# Proteins in conditioned medium of human umbilical vein endothelial cells, young and premature senescent cultures pooled

Human umbilical vein endothelial cells were cultured either as young, proliferating cells or were pushed into premature senescence by expressing a dominant-negative form of the telomere-protecting protein TERF2. Senescent cells release a distinctive mix of factors known as the senescence-associated secretory phenotype. Medium was conditioned for 24 hours in DMEM with 5% fetal bovine serum, and the material from both conditions is combined here.

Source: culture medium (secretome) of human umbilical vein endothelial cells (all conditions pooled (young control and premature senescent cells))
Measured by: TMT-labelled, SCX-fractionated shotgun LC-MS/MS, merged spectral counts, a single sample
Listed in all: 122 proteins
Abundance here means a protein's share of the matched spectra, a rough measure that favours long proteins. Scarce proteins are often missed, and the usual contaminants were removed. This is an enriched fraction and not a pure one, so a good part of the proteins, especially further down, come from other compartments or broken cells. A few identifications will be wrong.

| symbol | accession | name | abundance (%) |
| --- | --- | --- | --- |
| ACTG1 | P63261 | Actin, cytoplasmic 2 | 5.4 |
| VIM | P08670 | Vimentin | 4.7 |
| PFN1 | P07737 | Profilin-1 | 3.9 |
| TPI1 | P60174 | Triosephosphate isomerase | 3.8 |
| YWHAZ | P63104 | 14-3-3 protein zeta/delta | 3.6 |
| CFL1 | P23528 | Cofilin-1 | 2.8 |
| PPIA | P62937 | Peptidyl-prolyl cis-trans isomerase A | 2.6 |
| THBS1 | P07996 | Thrombospondin-1 | 2.1 |
| PRDX2 | P32119 | Peroxiredoxin-2 | 2.1 |
| LGALS1 | P09382 | Galectin-1 | 1.8 |
| PRDX1 | Q06830 | Peroxiredoxin-1 | 1.6 |
| COL1A2 | P08123 | Collagen alpha-2(I) chain | 1.3 |
| PARK7 | Q99497 | Parkinson disease protein 7 | 1.3 |
| MYL6 | P60660 | Myosin light polypeptide 6 | 1.3 |
| GSTP1 | P09211 | Glutathione S-transferase P | 1.2 |
| RAP1B | P61224 | Ras-related protein Rap-1b | 1.2 |
| H4C1 | P62805 | Histone H4 | 1.2 |
| COTL1 | Q14019 | Coactosin-like protein | 1.1 |
| H2BC5 | P58876 | Histone H2B type 1-D | 1.1 |
| YWHAB | P31946 | 14-3-3 protein beta/alpha | 1.1 |
| SERPINF1 | P36955 | Pigment epithelium-derived factor | 1.1 |
| COL5A1 | P20908 | Collagen alpha-1(V) chain | 1 |
| RAN | P62826 | GTP-binding nuclear protein Ran | 0.96 |
| TUBA1C | Q9BQE3 | Tubulin alpha-1C chain | 0.96 |
| HSPG2 | P98160 | Basement membrane-specific heparan sulfate proteoglycan core protein | 0.86 |
| GSN | P06396 | Gelsolin | 0.86 |
| COL1A1 | P02452 | Collagen alpha-1(I) chain | 0.86 |
| CLIC1 | O00299 | Chloride intracellular channel protein 1 | 0.86 |
| PSMA2 | P25787 | Proteasome subunit alpha type-2 | 0.81 |
| PGAM1 | P18669 | Phosphoglycerate mutase 1 | 0.76 |
| TLN1 | Q9Y490 | Talin-1 | 0.71 |
| YWHAQ | P27348 | 14-3-3 protein theta | 0.71 |
| FKBP1A | P62942 | Peptidyl-prolyl cis-trans isomerase FKBP1A | 0.71 |
| GAPDH | P04406 | Glyceraldehyde-3-phosphate dehydrogenase | 0.71 |
| HSPB1 | P04792 | Heat shock protein beta-1 | 0.66 |
| COL3A1 | P02461 | Collagen alpha-1(III) chain | 0.61 |
| RAB11A | P62491 | Ras-related protein Rab-11A | 0.61 |
| RPS27A | P62979 | Ubiquitin-ribosomal protein eS31 fusion protein | 0.61 |
| LMNA | P02545 | Prelamin-A/C | 0.61 |
| RSU1 | Q15404 | Ras suppressor protein 1 | 0.61 |
| SERPINE1 | P05121 | Plasminogen activator inhibitor 1 | 0.56 |
| PSMA7 | O14818 | Proteasome subunit alpha type-7 | 0.56 |
| TAGLN2 | P37802 | Transgelin-2 | 0.56 |
| NME2 | P22392 | Nucleoside diphosphate kinase B | 0.56 |
| COMP | P49747 | Cartilage oligomeric matrix protein | 0.51 |
| PSMA3 | P25788 | Proteasome subunit alpha type-3 | 0.51 |
| YWHAG | P61981 | 14-3-3 protein gamma | 0.46 |
| LUM | P51884 | Lumican | 0.46 |
| POSTN | Q15063 | Periostin | 0.46 |
| CTGF | CTGF_HUMAN | Connective tissue growth factor | 0.46 |
| DSTN | P60981 | Destrin | 0.4 |
| PSMA6 | P60900 | Proteasome subunit alpha type-6 | 0.4 |
| FN1 | P02751 | Fibronectin | 0.4 |
| UBE2N | P61088 | Ubiquitin-conjugating enzyme E2 N | 0.4 |
| ARF1 | P84077 | ADP-ribosylation factor 1 | 0.4 |
| EEF1A1P5 | Q5VTE0 | Putative elongation factor 1-alpha-like 3 | 0.4 |
| YWHAE | P62258 | 14-3-3 protein epsilon | 0.4 |
| CHD7 | Q9P2D1 | Chromodomain-helicase-DNA-binding protein 7 | 0.35 |
| IQCE | Q6IPM2 | IQ domain-containing protein E | 0.35 |
| ARHGDIA | P52565 | Rho GDP-dissociation inhibitor 1 | 0.35 |
| RAB35 | Q15286 | Ras-related protein Rab-35 | 0.35 |
| PSMB3 | P49720 | Proteasome subunit beta type-3 | 0.35 |
| CRYGD | P07320 | Gamma-crystallin D | 0.35 |
| TIMP2 | P16035 | Metalloproteinase inhibitor 2 | 0.35 |
| ARPC4 | P59998 | Actin-related protein 2/3 complex subunit 4 | 0.35 |
| PEBP1 | P30086 | Phosphatidylethanolamine-binding protein 1 | 0.35 |
| GSTA5 | Q7RTV2 | Glutathione S-transferase A5 | 0.35 |
| RPSA | P08865 | Small ribosomal subunit protein uS2 | 0.3 |
| MSN | P26038 | Moesin | 0.3 |
| ATP5F1A | P25705 | ATP synthase F(1) complex subunit alpha, mitochondrial | 0.3 |
| CMYA5 | Q8N3K9 | Cardiomyopathy-associated protein 5 | 0.3 |
| COL11A1 | P12107 | Collagen alpha-1(XI) chain | 0.3 |
| IL25 | Q9H293 | Interleukin-25 | 0.3 |
| CAP1 | Q01518 | Adenylyl cyclase-associated protein 1 | 0.3 |
| FLNA | P21333 | Filamin-A | 0.3 |
| RPS16 | P62249 | Small ribosomal subunit protein uS9 | 0.3 |
| PPIB | P23284 | Peptidyl-prolyl cis-trans isomerase B | 0.3 |
| RPL12 | P30050 | Large ribosomal subunit protein uL11 | 0.3 |
| RPS20 | P60866 | Small ribosomal subunit protein uS10 | 0.3 |
| TXN | P10599 | Thioredoxin | 0.3 |
| VCL | P18206 | Vinculin | 0.3 |
| H3-3A | P84243 | Histone H3.3 | 0.25 |
| PSMB4 | P28070 | Proteasome subunit beta type-4 | 0.25 |
| S100A11 | P31949 | Protein S100-A11 | 0.25 |
| UCHL1 | P09936 | Ubiquitin carboxyl-terminal hydrolase isozyme L1 | 0.25 |
| WDR46 | O15213 | WD repeat-containing protein 46 | 0.25 |
| ARPC3 | O15145 | Actin-related protein 2/3 complex subunit 3 | 0.25 |
| MMP1 | P03956 | Interstitial collagenase | 0.25 |
| PRDX6 | P30041 | Peroxiredoxin-6 | 0.25 |
| PSMB6 | P28072 | Proteasome subunit beta type-6 | 0.25 |
| PSMA1 | P25786 | Proteasome subunit alpha type-1 | 0.25 |
| RPS12 | P25398 | Small ribosomal subunit protein eS12 | 0.25 |
| DEDD | O75618 | Death effector domain-containing protein | 0.2 |
| IGFBP7 | Q16270 | Insulin-like growth factor-binding protein 7 | 0.2 |
| IGF2 | P01344 | Insulin-like growth factor 2 | 0.2 |
| ISG15 | P05161 | Ubiquitin-like protein ISG15 | 0.2 |
| LDHB | P07195 | L-lactate dehydrogenase B chain | 0.2 |
| MYH9 | P35579 | Myosin-9 | 0.2 |
| PSMA4 | P25789 | Proteasome subunit alpha type-4 | 0.2 |
| RIDA | P52758 | 2-iminobutanoate/2-iminopropanoate deaminase | 0.2 |
| DNAH6 | Q9C0G6 | Dynein axonemal heavy chain 6 | 0.2 |
| FBLN1 | P23142 | Fibulin-1 | 0.2 |
| COL15A1 | P39059 | Collagen alpha-1(XV) chain | 0.2 |
| EFEMP1 | Q12805 | EGF-containing fibulin-like extracellular matrix protein 1 | 0.2 |
| RPLP0P6 | Q8NHW5 | Putative ribosomal protein uL10-like | 0.2 |
| APRT | P07741 | Adenine phosphoribosyltransferase | 0.2 |
| HNRNPH1 | P31943 | Heterogeneous nuclear ribonucleoprotein H | 0.15 |
| SOD1 | P00441 | Superoxide dismutase [Cu-Zn] | 0.15 |
| HNRNPA2B1 | P22626 | Heterogeneous nuclear ribonucleoproteins A2/B1 | 0.15 |
| PGLYRP2 | Q96PD5 | N-acetylmuramoyl-L-alanine amidase | 0.15 |
| PDCD6IP | Q8WUM4 | Programmed cell death 6-interacting protein | 0.15 |
| MAP7D3 | Q8IWC1 | MAP7 domain-containing protein 3 | 0.15 |
| LDHA | P00338 | L-lactate dehydrogenase A chain | 0.15 |
| ANK1 | P16157 | Ankyrin-1 | 0.15 |
| H2AC20 | Q16777 | Histone H2A type 2-C | 0.15 |
| ACTBL2 | Q562R1 | Beta-actin-like protein 2 | 0.15 |
| PGK1 | P00558 | Phosphoglycerate kinase 1 | 0.15 |
| RNF213 | Q63HN8 | E3 ubiquitin-protein ligase RNF213 | 0.15 |
| TNRC6A | Q8NDV7 | Trinucleotide repeat-containing gene 6A protein | 0.15 |
| TPM4 | P67936 | Tropomyosin alpha-4 chain | 0.15 |
| VPS29 | Q9UBQ0 | Vacuolar protein sorting-associated protein 29 | 0.15 |
| SPTA1 | P02549 | Spectrin alpha chain, erythrocytic 1 | 0.15 |

Cytoskeletal and glycolytic proteins such as actin, vimentin, profilin, cofilin and triosephosphate isomerase lead the list, alongside 14-3-3 proteins and peroxiredoxins. Intracellular proteins of this kind may reach conditioned medium through vesicles or from dying cells rather than by classical secretion. Matrix and secreted endothelial products such as thrombospondin-1, collagens I and V, perlecan and plasminogen activator inhibitor 1 are also present, and some serum-like proteins may instead come from the bovine serum in the medium. Values are each protein's share of all spectra counted, not absolute amounts.